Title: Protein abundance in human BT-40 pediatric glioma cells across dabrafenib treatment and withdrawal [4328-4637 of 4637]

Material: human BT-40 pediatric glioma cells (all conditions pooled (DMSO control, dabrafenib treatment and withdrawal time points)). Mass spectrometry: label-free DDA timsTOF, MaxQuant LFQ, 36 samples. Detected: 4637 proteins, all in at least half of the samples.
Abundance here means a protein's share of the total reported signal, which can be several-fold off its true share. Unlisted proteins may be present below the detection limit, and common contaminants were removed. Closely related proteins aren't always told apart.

gene	accession	description	share (ppm)	detected_in
CYP27A1	Q02318	Sterol 26-hydroxylase, mitochondrial	17	23/36
DNASE1L1	P49184	Deoxyribonuclease-1-like 1	17	18/36
TRAPPC6B	Q86SZ2	Trafficking protein particle complex subunit 6B	17	23/36
KDM4A	O75164	Lysine-specific demethylase 4A	17	31/36
MORC2	Q9Y6X9	ATPase MORC2	17	29/36
USP16	Q9Y5T5	Ubiquitin carboxyl-terminal hydrolase 16	17	32/36
DLGAP5	Q15398	Disks large-associated protein 5	17	20/36
PRKAB1	Q9Y478	5'-AMP-activated protein kinase subunit beta-1	17	22/36
PEDS1	A5PLL7	Plasmanylethanolamine desaturase 1	17	19/36
FURIN	P09958	Furin	17	25/36
STAT5B	P51692	Signal transducer and activator of transcription 5B	17	30/36
PLEKHG5	O94827	Pleckstrin homology domain-containing family G member 5	17	23/36
SENP1	Q9P0U3	Sentrin-specific protease 1	17	26/36
GEMIN6	Q8WXD5	Gem-associated protein 6	17	23/36
ANAPC5	Q9UJX4	Anaphase-promoting complex subunit 5	17	25/36
USP11	P51784	Ubiquitin carboxyl-terminal hydrolase 11	17	28/36
SYVN1	Q86TM6	E3 ubiquitin-protein ligase synoviolin	17	22/36
INTS10	Q9NVR2	Integrator complex subunit 10	17	27/36
ANKRD16	Q6P6B7	Ankyrin repeat domain-containing protein 16	17	29/36
NOL7	Q9UMY1	U3 small nucleolar RNA-associated protein NOL7	17	18/36
MTCH1	Q9NZJ7	Mitochondrial carrier homolog 1	17	23/36
AURKB	Q96GD4	Aurora kinase B	17	21/36
PHF14	O94880	PHD finger protein 14	17	26/36
IDUA	P35475	Alpha-L-iduronidase	17	27/36
STARD7	Q9NQZ5	StAR-related lipid transfer protein 7, mitochondrial	16	26/36
NXT1	Q9UKK6	NTF2-related export protein 1	16	26/36
MTMR12	Q9C0I1	Myotubularin-related protein 12	16	23/36
SUZ12	Q15022	Polycomb protein SUZ12	16	22/36
KDSR	Q06136	3-ketodihydrosphingosine reductase	16	21/36
TTC17	Q96AE7	Tetratricopeptide repeat protein 17	16	32/36
KAT7	O95251	Histone acetyltransferase KAT7	16	23/36
COMMD6	Q7Z4G1	COMM domain-containing protein 6	16	18/36
NUMBL	Q9Y6R0	Numb-like protein	16	18/36
CNTNAP3B/CNTNAP3	Q96NU0	Contactin-associated protein-like 3B	16	26/36
URB2	Q14146	Unhealthy ribosome biogenesis protein 2 homolog	16	20/36
GDPGP1	Q6ZNW5	GDP-D-glucose phosphorylase 1	16	26/36
INPP5F	Q9Y2H2	Phosphatidylinositide phosphatase SAC2	16	24/36
VGLL4	Q14135	Transcription cofactor vestigial-like protein 4	16	25/36
GPAT4	Q86UL3	Glycerol-3-phosphate acyltransferase 4	16	28/36
NID1	P14543	Nidogen-1	16	27/36
ATP6V0A1	Q93050	V-type proton ATPase 116 kDa subunit a 1	16	24/36
PIP5K1C	O60331	Phosphatidylinositol 4-phosphate 5-kinase type-1 gamma	16	25/36
TECPR1	Q7Z6L1	Tectonin beta-propeller repeat-containing protein 1	16	26/36
BRD9	Q9H8M2	Bromodomain-containing protein 9	16	25/36
CINP	Q9BW66	Cyclin-dependent kinase 2-interacting protein	16	27/36
SHCBP1	Q8NEM2	SHC SH2 domain-binding protein 1	16	24/36
TYW3	Q6IPR3	tRNA wybutosine-synthesizing protein 3 homolog	16	21/36
ATF2	P15336	Cyclic AMP-dependent transcription factor ATF-2	16	22/36
IRAK4	Q9NWZ3	Interleukin-1 receptor-associated kinase 4	16	25/36
MEIS1/MEIS2	O00470	Homeobox protein Meis1	16	25/36
IRAK1	P51617	Interleukin-1 receptor-associated kinase 1	16	19/36
BLOC1S3	Q6QNY0	Biogenesis of lysosome-related organelles complex 1 subunit 3	16	18/36
SUDS3	Q9H7L9	Sin3 histone deacetylase corepressor complex component SDS3	16	25/36
BAG4	O95429	BAG family molecular chaperone regulator 4	16	19/36
NUSAP1	Q9BXS6	Nucleolar and spindle-associated protein 1	16	18/36
NCOA3	Q9Y6Q9	Nuclear receptor coactivator 3	16	23/36
POLR1E	Q9GZS1	DNA-directed RNA polymerase I subunit RPA49	16	23/36
ARL2	P36404	ADP-ribosylation factor-like protein 2	16	19/36
SNRK	Q9NRH2	SNF-related serine/threonine-protein kinase	16	18/36
RC3H1	Q5TC82	Roquin-1	16	25/36
FAM20B	O75063	Glycosaminoglycan xylosylkinase	16	24/36
PPCDC	Q96CD2	Phosphopantothenoylcysteine decarboxylase	16	19/36
CHM	P24386	Rab proteins geranylgeranyltransferase component A 1	16	20/36
DDR2	Q16832	Discoidin domain-containing receptor 2	16	26/36
HTRA2	O43464	Serine protease HTRA2, mitochondrial	16	19/36
TRIM32	Q13049	E3 ubiquitin-protein ligase TRIM32	16	34/36
ZEB1	P37275	Zinc finger E-box-binding homeobox 1	16	24/36
PALS2	Q9NZW5	Protein PALS2	15	25/36
PSMB10	P40306	Proteasome subunit beta type-10	15	18/36
STX6	O43752	Syntaxin-6	15	26/36
WASF1	Q92558	Actin-binding protein WASF1	15	23/36
BLTP3B	A0JNW5	Bridge-like lipid transfer protein family member 3B	15	25/36
STAG1	Q8WVM7	Cohesin subunit SA-1	15	18/36
SCRN3	Q0VDG4	Secernin-3	15	19/36
POLR3A	O14802	DNA-directed RNA polymerase III subunit RPC1	15	29/36
PCCB	P05166	Propionyl-CoA carboxylase beta chain, mitochondrial	15	23/36
MED24	O75448	Mediator of RNA polymerase II transcription subunit 24	15	24/36
ATG9A	Q7Z3C6	Autophagy-related protein 9A	15	23/36
DIP2A	Q14689	Disco-interacting protein 2 homolog A	15	33/36
INSR	P06213	Insulin receptor	15	18/36
SYDE1	Q6ZW31	Rho GTPase-activating protein SYDE1	15	32/36
CKS2	P33552	Cyclin-dependent kinases regulatory subunit 2	15	19/36
USP48	Q86UV5	Ubiquitin carboxyl-terminal hydrolase 48	15	21/36
UPF3B	Q9BZI7	Regulator of nonsense transcripts 3B	15	19/36
TCP11L1	Q9NUJ3	T-complex protein 11-like protein 1	15	20/36
SLC25A25	Q6KCM7	Mitochondrial adenyl nucleotide antiporter SLC25A25	15	18/36
PC	P11498	Pyruvate carboxylase, mitochondrial	15	24/36
CHMP7	Q8WUX9	Charged multivesicular body protein 7	15	25/36
IQSEC2	Q5JU85	IQ motif and SEC7 domain-containing protein 2	15	27/36
BOD1	Q96IK1	Biorientation of chromosomes in cell division protein 1	15	19/36
PHC2	Q8IXK0	Polyhomeotic-like protein 2	15	19/36
TRIM24	O15164	Transcription intermediary factor 1-alpha	15	30/36
NFAT5	O94916	Nuclear factor of activated T-cells 5	15	23/36
MBLAC2	Q68D91	Acyl-coenzyme A thioesterase MBLAC2	15	22/36
RBMXL1	Q96E39	RNA binding motif protein, X-linked-like-1	15	18/36
TCF12	Q99081	Transcription factor 12	15	24/36
ERCC5	P28715	DNA excision repair protein ERCC-5	15	26/36
ERRFI1	Q9UJM3	ERBB receptor feedback inhibitor 1	15	23/36
SLC9A1	P19634	Sodium/hydrogen exchanger 1	15	26/36
MRPL33	O75394	Large ribosomal subunit protein bL33m	15	18/36
EPHB3	P54753	Ephrin type-B receptor 3	15	20/36
PCOLCE2	Q9UKZ9	Procollagen C-endopeptidase enhancer 2	15	23/36
CRACR2A	Q9BSW2	EF-hand calcium-binding domain-containing protein 4B	15	23/36
NISCH	Q9Y2I1	Nischarin	15	24/36
NOP53	Q9NZM5	Ribosome biogenesis protein NOP53	15	21/36
COL22A1	Q8NFW1	Collagen alpha-1(XXII) chain	15	25/36
NSMCE3	Q96MG7	Non-structural maintenance of chromosomes element 3 homolog	15	24/36
NDST1	P52848	Bifunctional heparan sulfate N-deacetylase/N-sulfotransferase 1	15	26/36
ZNF592	Q92610	Zinc finger protein 592	14	23/36
WWC2	Q6AWC2	Protein WWC2	14	23/36
CHPF	Q8IZ52	Chondroitin sulfate synthase 2	14	25/36
SIX4	Q9UIU6	Homeobox protein SIX4	14	18/36
CDKN2AIPNL	Q96HQ2	CDKN2AIP N-terminal-like protein	14	19/36
ARK2N	Q96B23	Protein ARK2N	14	21/36
LRSAM1	Q6UWE0	E3 ubiquitin-protein ligase LRSAM1	14	26/36
ITSN2	Q9NZM3	Intersectin-2	14	23/36
MTHFS	P49914	5-formyltetrahydrofolate cyclo-ligase	14	19/36
NHSL2	Q5HYW2	NHS-like protein 2	14	23/36
PPP2R2D	Q66LE6	Serine/threonine-protein phosphatase 2A 55 kDa regulatory subunit B delta isoform	14	24/36
KIFC1	Q9BW19	Kinesin-like protein KIFC1	14	23/36
FYTTD1	Q96QD9	UAP56-interacting factor	14	23/36
MAP2K3	P46734	Dual specificity mitogen-activated protein kinase kinase 3	14	22/36
GRK2	P25098	Beta-adrenergic receptor kinase 1	14	21/36
RAI1	Q7Z5J4	Retinoic acid-induced protein 1	14	21/36
MPC2	O95563	Mitochondrial pyruvate carrier 2	14	20/36
NLRX1	Q86UT6	NLR family member X1	14	18/36
EPB41L5	Q9HCM4	Band 4.1-like protein 5	14	23/36
SIRT3	Q9NTG7	NAD-dependent protein deacetylase sirtuin-3, mitochondrial	14	20/36
YIPF6	Q96EC8	Protein YIPF6	14	20/36
GPATCH4	Q5T3I0	G patch domain-containing protein 4	14	23/36
ICAM1	P05362	Intercellular adhesion molecule 1	14	22/36
UBE2J1	Q9Y385	Ubiquitin-conjugating enzyme E2 J1	13	20/36
RUNX2	Q13950	Runt-related transcription factor 2	13	20/36
MRPL35	Q9NZE8	Large ribosomal subunit protein bL35m	13	25/36
TRIM27	P14373	Zinc finger protein RFP	13	23/36
OARD1	Q9Y530	ADP-ribose glycohydrolase OARD1	13	21/36
COQ3	Q9NZJ6	Ubiquinone biosynthesis O-methyltransferase, mitochondrial	13	19/36
ITPRIP	Q8IWB1	Inositol 1,4,5-trisphosphate receptor-interacting protein	13	21/36
GCC2	Q8IWJ2	GRIP and coiled-coil domain-containing protein 2	13	23/36
FASTKD5	Q7L8L6	FAST kinase domain-containing protein 5, mitochondrial	13	23/36
IBTK	Q9P2D0	Inhibitor of Bruton tyrosine kinase	13	25/36
LRCH1	Q9Y2L9	Leucine-rich repeat and calponin homology domain-containing protein 1	13	20/36
HDDC3	Q8N4P3	Guanosine-3',5'-bis(diphosphate) 3'-pyrophosphohydrolase MESH1	13	23/36
VAMP7	P51809	Vesicle-associated membrane protein 7	13	23/36
SNX21	Q969T3	Sorting nexin-21	13	23/36
FANCI	Q9NVI1	Fanconi anemia group I protein	13	18/36
TCEAL9	Q9UHQ7	Transcription elongation factor A protein-like 9	13	19/36
LRP1B	Q9NZR2	Low-density lipoprotein receptor-related protein 1B	13	26/36
CLPTM1L	Q96KA5	Lipid scramblase CLPTM1L	13	20/36
GTF2H1	P32780	General transcription factor IIH subunit 1	13	22/36
NSUN4	Q96CB9	5-cytosine rRNA methyltransferase NSUN4	13	24/36
MAN2B2	Q9Y2E5	Epididymis-specific alpha-mannosidase	13	24/36
ERMP1	Q7Z2K6	Endoplasmic reticulum metallopeptidase 1	13	20/36
ERBB2	P04626	Receptor tyrosine-protein kinase erbB-2	13	23/36
NAB2	Q15742	NGFI-A-binding protein 2	13	24/36
FCHSD2	O94868	F-BAR and double SH3 domains protein 2	13	24/36
PGGT1B	P53609	Geranylgeranyl transferase type-1 subunit beta	13	18/36
GPX1	P07203	Glutathione peroxidase 1	13	18/36
SIPA1L3	O60292	Signal-induced proliferation-associated 1-like protein 3	13	22/36
UBR2	Q8IWV8	E3 ubiquitin-protein ligase UBR2	13	27/36
SCARF2	Q96GP6	Scavenger receptor class F member 2	13	20/36
RAB43	Q86YS6	Ras-related protein Rab-43	13	18/36
ATRN	O75882	Attractin	13	25/36
NBEA	Q8NFP9	Neurobeachin	13	24/36
WASHC2C	Q9Y4E1	WASH complex subunit 2C	13	25/36
GCAT	O75600	2-amino-3-ketobutyrate coenzyme A ligase, mitochondrial	13	23/36
STAU2	Q9NUL3	Double-stranded RNA-binding protein Staufen homolog 2	12	20/36
CDC27	P30260	Cell division cycle protein 27 homolog	12	21/36
INCENP	Q9NQS7	Inner centromere protein	12	18/36
NSUN5	Q96P11	28S rRNA (cytosine-C(5))-methyltransferase	12	23/36
NFKBIB	Q15653	NF-kappa-B inhibitor beta	12	18/36
CCNH	P51946	Cyclin-H	12	19/36
KTI12	Q96EK9	Protein KTI12 homolog	12	22/36
NCOA2	Q15596	Nuclear receptor coactivator 2	12	24/36
AP4E1	Q9UPM8	AP-4 complex subunit epsilon-1	12	20/36
GRK5	P34947	G protein-coupled receptor kinase 5	12	22/36
COMMD1	Q8N668	COMM domain-containing protein 1	12	21/36
ARHGAP24	Q8N264	Rho GTPase-activating protein 24	12	19/36
RAB7B	Q96AH8	Ras-related protein Rab-7b	12	23/36
SMURF2	Q9HAU4	E3 ubiquitin-protein ligase SMURF2	12	25/36
RPGR	Q92834	X-linked retinitis pigmentosa GTPase regulator	12	22/36
PAK1IP1	Q9NWT1	p21-activated protein kinase-interacting protein 1	12	19/36
MON1B	Q7L1V2	Vacuolar fusion protein MON1 homolog B	12	19/36
EVI5L	Q96CN4	EVI5-like protein	12	23/36
CTIF	O43310	CBP80/20-dependent translation initiation factor	12	23/36
RABEPK	Q7Z6M1	Rab9 effector protein with kelch motifs	12	22/36
MTIF3	Q9H2K0	Translation initiation factor IF-3, mitochondrial	12	20/36
ATP6AP1	Q15904	V-type proton ATPase subunit S1	12	19/36
POLR3D	P05423	DNA-directed RNA polymerase III subunit RPC4	12	21/36
MIF4GD	A9UHW6	MIF4G domain-containing protein	12	19/36
UBA7	P41226	Ubiquitin-like modifier-activating enzyme 7	12	21/36
WEE1	P30291	Wee1-like protein kinase	12	18/36
MTMR2	Q13614	Phosphatidylinositol-3,5-bisphosphate 3-phosphatase MTMR2	12	23/36
SEC14L1	Q92503	SEC14-like protein 1	12	21/36
NCKAP1L	P55160	Nck-associated protein 1-like	12	19/36
MTCL2	O94964	Microtubule cross-linking factor 2	12	26/36
HYCC1	Q9BYI3	Hyccin	12	21/36
GALNT4	Q8N4A0	Polypeptide N-acetylgalactosaminyltransferase 4	12	20/36
SPRYD7	Q5W111	SPRY domain-containing protein 7	12	20/36
TOP3B	O95985	DNA topoisomerase 3-beta-1	12	23/36
DTNBP1	Q96EV8	Dysbindin	11	21/36
RAPGEF6	Q8TEU7	Rap guanine nucleotide exchange factor 6	11	19/36
HFE	Q30201	Hereditary hemochromatosis protein	11	20/36
EZH2	Q15910	Histone-lysine N-methyltransferase EZH2	11	19/36
THBS3	P49746	Thrombospondin-3	11	23/36
VMA22	Q96NT0	Vacuolar ATPase assembly protein VMA22	11	18/36
EFR3B	Q9Y2G0	Protein EFR3 homolog B	11	19/36
RPUSD2	Q8IZ73	Pseudouridylate synthase RPUSD2	11	19/36
ABI3	Q9P2A4	ABI gene family member 3	11	19/36
POLR3E	Q9NVU0	DNA-directed RNA polymerase III subunit RPC5	11	19/36
CXorf38	Q8TB03	Uncharacterized protein CXorf38	11	18/36
GGT7	Q9UJ14	Glutathione hydrolase 7	11	24/36
ZFAND1	Q8TCF1	AN1-type zinc finger protein 1	11	20/36
ZNF281	Q9Y2X9	Zinc finger protein 281	11	24/36
MAPK9	P45984	Mitogen-activated protein kinase 9	11	25/36
LMAN2L	Q9H0V9	VIP36-like protein	11	22/36
NMT2	O60551	Glycylpeptide N-tetradecanoyltransferase 2	11	18/36
CALHM5	Q8N5C1	Calcium homeostasis modulator protein 5	11	18/36
RAB24	Q969Q5	Ras-related protein Rab-24	11	20/36
VAV3	Q9UKW4	Guanine nucleotide exchange factor VAV3	11	19/36
C3orf38	Q5JPI3	Uncharacterized protein C3orf38	10	18/36
PLEKHM2	Q8IWE5	Pleckstrin homology domain-containing family M member 2	10	26/36
FAP	Q12884	Prolyl endopeptidase FAP	10	18/36
CHEK2	O96017	Serine/threonine-protein kinase Chk2	10	22/36
CHTF18	Q8WVB6	Chromosome transmission fidelity protein 18 homolog	10	20/36
FBXO11	Q86XK2	F-box only protein 11	10	18/36
MKLN1	Q9UL63	Muskelin	10	26/36
COG6	Q9Y2V7	Conserved oligomeric Golgi complex subunit 6	10	20/36
CIBAR1	A1XBS5	CBY1-interacting BAR domain-containing protein 1	10	21/36
SMG7	Q92540	Nonsense-mediated mRNA decay factor SMG7	10	20/36
PDGFC	Q9NRA1	Platelet-derived growth factor C	10	20/36
NMNAT1	Q9HAN9	Nicotinamide/nicotinic acid mononucleotide adenylyltransferase 1	9.9	19/36
ZFC3H1	O60293	Zinc finger C3H1 domain-containing protein	9.9	21/36
MARS2	Q96GW9	Methionine--tRNA ligase, mitochondrial	9.9	18/36
ARHGEF28	Q8N1W1	Rho guanine nucleotide exchange factor 28	9.9	21/36
UNC119	Q13432	Protein unc-119 homolog A	9.8	19/36
PDPK1/PDPK2P	O15530	3-phosphoinositide-dependent protein kinase 1	9.8	21/36
PGPEP1	Q9NXJ5	Pyroglutamyl-peptidase 1	9.8	19/36
R3HCC1L	Q7Z5L2	Coiled-coil domain-containing protein R3HCC1L	9.7	22/36
SNX17	Q15036	Sorting nexin-17	9.7	19/36
STX2	P32856	Syntaxin-2	9.7	20/36
CYHR1	Q6ZMK1	Cysteine and histidine-rich protein 1	9.6	22/36
TNFSF9	P41273	Tumor necrosis factor ligand superfamily member 9	9.6	20/36
PRKRIP1	Q9H875	PRKR-interacting protein 1	9.6	18/36
TRAPPC10	P48553	Trafficking protein particle complex subunit 10	9.5	19/36
EFNB2	P52799	Ephrin-B2	9.5	18/36
TAF5	Q15542	Transcription initiation factor TFIID subunit 5	9.4	20/36
USP40	Q9NVE5	Ubiquitin carboxyl-terminal hydrolase 40	9.4	22/36
FBXO45	P0C2W1	F-box/SPRY domain-containing protein 1	9.4	18/36
BRD7	Q9NPI1	Bromodomain-containing protein 7	9.2	19/36
INPP5B	P32019	Type II inositol 1,4,5-trisphosphate 5-phosphatase	9.2	19/36
GPRIN1	Q7Z2K8	G protein-regulated inducer of neurite outgrowth 1	9.2	25/36
DCAF1	Q9Y4B6	DDB1- and CUL4-associated factor 1	9.2	18/36
DCAF6	Q58WW2	DDB1- and CUL4-associated factor 6	9.2	19/36
PCDHB16	Q9NRJ7	Protocadherin beta-16	9.1	19/36
IPO13	O94829	Importin-13	9.1	21/36
TMEM201	Q5SNT2	Transmembrane protein 201	9.1	21/36
MORF4L1	Q9UBU8	Mortality factor 4-like protein 1	9.1	18/36
LACTB	P83111	Serine beta-lactamase-like protein LACTB, mitochondrial	9	19/36
RABGAP1L	Q5R372	Rab GTPase-activating protein 1-like	9	19/36
TSKU	Q8WUA8	Tsukushi	9	18/36
METTL15	A6NJ78	12S rRNA N(4)-cytidine methyltransferase METTL15	9	23/36
HDAC3	O15379	Histone deacetylase 3	9	20/36
PRIM2	P49643	DNA primase large subunit	8.9	22/36
MROH1	Q8NDA8	Maestro heat-like repeat-containing protein family member 1	8.9	21/36
INTS11	Q5TA45	Integrator complex subunit 11	8.8	20/36
APBA2	Q99767	Amyloid-beta A4 precursor protein-binding family A member 2	8.8	20/36
DHX37	Q8IY37	Probable ATP-dependent RNA helicase DHX37	8.8	22/36
FHL1	Q13642	Four and a half LIM domains protein 1	8.7	19/36
SBNO1	A3KN83	Protein strawberry notch homolog 1	8.7	20/36
NAF1	Q96HR8	H/ACA ribonucleoprotein complex non-core subunit NAF1	8.6	18/36
GLMN	Q92990	Glomulin	8.5	23/36
NBEAL1	Q6ZS30	Neurobeachin-like protein 1	8.5	22/36
TADA1	Q96BN2	Transcriptional adapter 1	8.5	24/36
USF2	Q15853	Upstream stimulatory factor 2	8.5	20/36
SBF1	O95248	Myotubularin-related protein 5	8.3	19/36
DLG5	Q8TDM6	Disks large homolog 5	8.3	21/36
PCNT	O95613	Pericentrin	8.3	18/36
KIN	O60870	DNA/RNA-binding protein KIN17	8.2	18/36
GTPBP10	A4D1E9	GTP-binding protein 10	8.2	23/36
RASSF8	Q8NHQ8	Ras association domain-containing protein 8	8.2	21/36
CREBBP	Q92793	CREB-binding protein	8.1	19/36
PARG	Q86W56	Poly(ADP-ribose) glycohydrolase	8.1	19/36
TRPM7	Q96QT4	Transient receptor potential cation channel subfamily M member 7	8.1	19/36
FASTKD1	Q53R41	FAST kinase domain-containing protein 1, mitochondrial	7.9	21/36
TNFAIP3	P21580	Tumor necrosis factor alpha-induced protein 3	7.9	22/36
KIF21A	Q7Z4S6	Kinesin-like protein KIF21A	7.7	21/36
HMX3	A6NHT5	Homeobox protein HMX3	7.7	19/36
RPIA	P49247	Ribose-5-phosphate isomerase	7.7	22/36
WDR35	Q9P2L0	WD repeat-containing protein 35	7.6	19/36
HAUS6	Q7Z4H7	HAUS augmin-like complex subunit 6	7.6	19/36
QSER1	Q2KHR3	Glutamine and serine-rich protein 1	7.5	20/36
MAEA	Q7L5Y9	E3 ubiquitin-protein transferase MAEA	7.4	18/36
CDKAL1	Q5VV42	Threonylcarbamoyladenosine tRNA methylthiotransferase	7.2	18/36
C2orf49	Q9BVC5	Ashwin	7.2	19/36
RECK	O95980	Reversion-inducing cysteine-rich protein with Kazal motifs	7	19/36
BTN3A3/BTN3A1	O00478	Butyrophilin subfamily 3 member A3	6.9	20/36
TONSL	Q96HA7	Tonsoku-like protein	6.7	23/36
CEP131	Q9UPN4	Centrosomal protein of 131 kDa	6.7	18/36
ZNF771	Q7L3S4	Zinc finger protein 771	6.6	18/36
BIRC2	Q13490	Baculoviral IAP repeat-containing protein 2	6.5	18/36
CRLF3	Q8IUI8	Cytokine receptor-like factor 3	6.4	18/36
TTC5	Q8N0Z6	Tetratricopeptide repeat protein 5	6.4	18/36
DIAPH3	Q9NSV4	Protein diaphanous homolog 3	6.4	19/36
ANKRD52	Q8NB46	Serine/threonine-protein phosphatase 6 regulatory ankyrin repeat subunit C	5.7	18/36
NAA16	Q6N069	N-alpha-acetyltransferase 16, NatA auxiliary subunit	5.6	19/36
ATR	Q13535	Serine/threonine-protein kinase ATR	5.5	18/36
GHDC	Q8N2G8	GH3 domain-containing protein	5	18/36
DTX3	Q8N9I9	Probable E3 ubiquitin-protein ligase DTX3	4.9	18/36
CRYBG3	Q68DQ2	Very large A-kinase anchor protein	4.9	18/36